# Glce (D-glucuronyl C5-epimerase), Mus musculus

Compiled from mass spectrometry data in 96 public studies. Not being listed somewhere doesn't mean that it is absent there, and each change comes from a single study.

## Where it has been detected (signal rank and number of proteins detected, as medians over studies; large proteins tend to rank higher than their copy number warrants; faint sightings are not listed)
- NSC-34 cells | no. 1800 of 6300 (1 study)
- fibroblasts | no. 2200 of 7900 (1 study)
- MII oocytes | no. 2100 of 5200 (2 studies, 1900 to 2300)
- late 2-cell embryo | no. 2200 of 5200 (2 studies, 1900 to 2500)
- late 1-cell embryo | no. 2200 of 5200 (2 studies, 2000 to 2400)
- sperm | no. 2000 of 4200 (1 study)
- spermatogonia | no. 2400 of 5900 (2 studies, 1800 to 3000)
- pancreatic islets | no. 2900 of 8500 (2 studies, 2400 to 3400)
- lung fibroblasts | no. 2900 of 7100 (1 study)
- colon epithelial cells | no. 2900 of 6800 (3 studies, 1900 to 3500)
- B16-F10 cells | no. 3100 of 7400 (1 study)
- cerebellum | no. 3100 of 7000 (2 studies, 2900 to 3200)
- cortical astrocytes | no. 3000 of 6500 (1 study)
- dorsal root ganglion | no. 3300 of 7900 (3 studies, 2700 to 3500)
- LLC cells | no. 2800 of 5500 (1 study)
- Neuro-2a cells | no. 3300 of 7200 (2 studies, 3100 to 3600)
- Hepa 1-6 cells | no. 3500 of 7800 (1 study)
- colon epithelium (Mus musculus with Citrobacter rodentium) | no. 3400 of 6300 (1 study)
- N9 microglia | no. 3500 of 6300 (1 study)
- embryonic fibroblasts | no. 3700 of 6900 (11 studies, middle half 3200 to 4500)
- MIN6 cells | no. 4100 of 8300 (1 study)
- NIH-3T3 cells | no. 3600 of 5800 (2 studies, 3000 to 4200)
- primary myoblasts | no. 3800 of 6000 (1 study)
- C2C12 cells | no. 3800 of 6100 (2 studies, 3100 to 4600)
- skin fibroblasts | no. 3600 of 5400 (1 study)
- IMG microglial cells | no. 4400 of 7700 (2 studies, 3200 to 5600)
- embryo head | no. 4300 of 7400 (1 study)
- testis | no. 4700 of 8600 (1 study)
- hepatocytes | no. 4300 of 7100 (2 studies, 4100 to 4500)
- CGR8 cells | no. 4000 of 6000 (1 study)
- CD8+ T cells | no. 4500 of 7700 (2 studies, 3800 to 5300)
- blood myeloid cells | no. 4000 of 6000 (1 study)
- ML-1 cells | no. 4400 of 7000 (1 study)
- liver | no. 4600 of 7600 (10 studies, middle half 3800 to 5400)
- small intestine | no. 4400 of 6900 (1 study)
- subcutaneous adipose tissue | no. 5100 of 8700 (1 study)
- intestinal epithelial cells | no. 4700 of 7300 (1 study)
- bone marrow-derived macrophages | no. 5000 of 7800 (1 study)
- CD4+ T cells | no. 4800 of 7100 (2 studies, 4700 to 4800)
- embryonic stem cells | no. 4800 of 7000 (4 studies, 2300 to 5700)
- spermatocytes | no. 4800 of 7000 (1 study)
- brain | no. 5300 of 8500 (2 studies, 5100 to 5500)
- hippocampus | no. 4700 of 6800 (1 study)
- visceral adipose tissue | no. 5400 of 8700 (1 study)
- thoracic aorta | no. 5400 of 7900 (1 study)
- cortical neurons | no. 5700 of 8600 (1 study)
- brown adipose tissue | no. 5500 of 7900 (1 study)
- glomeruli | no. 6800 of 9700 (1 study)

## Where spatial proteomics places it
- endoplasmic reticulum and golgi apparatus | E14TG2a cells

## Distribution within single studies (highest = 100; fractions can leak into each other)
- dorsal root ganglion 100, paw skin 35
- fractions of 4T1 cells: motile vesicles 100, 2800 g pellet 50, blebbisomes 16, large extracellular vesicles 12, down to small extracellular vesicles 11

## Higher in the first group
- primary B cells from mouse lymph nodes | activated vs naive | 20x (n=3)
- CD19+ B cells sorted from lymph nodes of adult C57BL/6 mice | LPS and IL-4 (24 h) vs naive | 4.1x (n=3)
- B cells purified from lymph nodes of adult C57BL/6 mice | anti-CD40 + IL-4 (40 h) vs naive | quantified only in CD40 + IL-4 (n=3)
- B cells purified from lymph nodes of adult C57BL/6 mice | anti-IgM + anti-CD40 + IL-4 (40 h) vs naive | quantified only in IgM + CD40 + IL-4 (n=3)
- B cells purified from lymph nodes of adult C57BL/6 mice | anti-IgM + IL-4 (40 h) vs naive | quantified only in IgM + IL-4 (n=3)
- primary CD4+ T cells from mice transduced with an empty vector | CD3/CD28 activation for 48 h vs non-stimulated, empty vector | 2.1x (n=4)
- CD8+ T cells from wild-type mice | CD3/CD28 stimulation for 48 h vs not stimulated, Foxk1 knockout | quantified only in KO 48 h (n=4)
- EpCAM+ colonic epithelial cells sorted from distal colon of C57BL/6 mice | wild-type C. rodentium-attached cells (6 dpi) vs uninfected | 1.6x (n=3)
- EpCAM+ colonic epithelial cells sorted from distal colon of C57BL/6 mice | CRM12 C. rodentium-attached cells (6 dpi) vs uninfected | 1.6x (n=3)
- mouse embryonic fibroblasts and early iPSC colonies during reprogramming with Yamanaka factors | CYLD-deficient vs wild-type, day 3 of reprogramming | 1.6x (n=3)
- mouse embryonic fibroblasts and early iPSC colonies during reprogramming with Yamanaka factors | CYLD-deficient vs wild-type, day 4 of reprogramming | 1.6x (n=3)
- TRF2ts Trf2-/-;p53-/- mouse embryonic fibroblasts | LB100 vs control shRNA without drug, both after 3 h telomere uncapping at 37 °C | 2.1x (n=3)
- conditioned Opti-MEM medium (secretome) of doxycycline-induced Cas9 mouse embryonic fibroblasts | Dmxl1 and Dmxl2 double knockout vs control sgRNA | 2.7x (n=5)
- mouse EPP2 pancreatic cancer cells with doxycycline-induced Cas9 | Elp3 knockout vs control, both DMSO | 2.1x (n=5)
- mouse EPP2 pancreatic cancer cells with doxycycline-induced Cas9 | Ctu1 knockout vs control, both with 50 nM rapamycin | 1.7x (n=5)
- mouse EPP2 pancreatic cancer cells with doxycycline-induced Cas9 | Elp3 knockout vs control, both with 50 nM rapamycin | 1.9x (n=5)
- mitochondria isolated from liver of adult C3H/HeJ mice | DEN-induced tumor vs nontumor tissue of DEN-treated mice | 2.8x (n=9)
- liver of male C57BL/6 mice | CCl4 vs olive oil control | 1.3x (n=3)
- cytoplasmic fraction of livers from 3-month-old C57BL/6 mice | hepatocyte-specific Atg7 knockout vs control | 3.2x

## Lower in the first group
- secreted proteins in concentrated culture supernatant of mouse 9091 pancreatic cancer cells | trametinib plus nintedanib (3 days) vs untreated | 3.6x (n=3)
- secreted proteins in concentrated culture supernatant of mouse 9091 pancreatic cancer cells | trametinib plus nintedanib (7 days) vs untreated | 2.3x (n=3)
- brain of C57BL/6J mice | 4 weeks vs 1 week of age | 3.5x (n=9)
- oocyte-like cells (mini-oocytes) induced in culture from mouse embryonic stem cells vs fully grown oocytes collected from ovaries of mice | 4F mini-oocytes (day 21) vs in vivo fully grown oocytes | 2.5x (n=3)
- NIH3T3 mouse fibroblast stable clones expressing human Erk1 | Erk1 R84H vs wild-type Erk1, day 1 | 1.9x (n=3)
- sorted male germ cells from mouse testis | early diplotene vs late pachytene spermatocytes | 1.6x (n=3)

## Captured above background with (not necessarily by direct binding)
- TurboID streptavidin pull-downs from mouse embryonic fibroblast cells | TurboID pull-down vs general negative control | 2.1x (n=5)

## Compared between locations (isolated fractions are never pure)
- extracellular vesicles from mouse 4T1 breast cancer cells | MoVes vs small EVs | 9.5x higher (n=3)
- extracellular vesicles from mouse 4T1 breast cancer cells | MoVes vs large EVs | 6.7x higher (n=3)
- Mus musculus | dorsal spinal cord vs dorsal root ganglia | quantified only in DRG (n=6)

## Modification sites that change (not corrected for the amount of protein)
- S73 phosphorylation (Q9EPS3): mouse 3T3-L1 adipocytes differentiated in culture | dexamethasone vs untreated, both insulin-stimulated | 3.1x lower (n=4)
- S73 phosphorylation (Q9EPS3): mouse 3T3-L1 adipocytes differentiated in culture | TNF vs untreated, both insulin-stimulated | 1.6x higher (n=4)
- S73 phosphorylation (Q9EPS3): mouse 3T3-L1 adipocytes differentiated in culture | dexamethasone vs untreated, both unstimulated | 2.9x lower (n=4)
- S73 phosphorylation (Q9EPS3): ULK1/ULK2 double knockout mouse embryonic fibroblasts | HBSS starvation (1 h) vs fed DMEM, in ULK1-re-expressing cells | 2x higher (n=5)
- S73 phosphorylation (Q9EPS3): quiescent primary lung fibroblasts from mice, grown to confluence in culture | 32 °C vs 37 °C, both in 350 mOsm/l medium | 2x higher (n=2)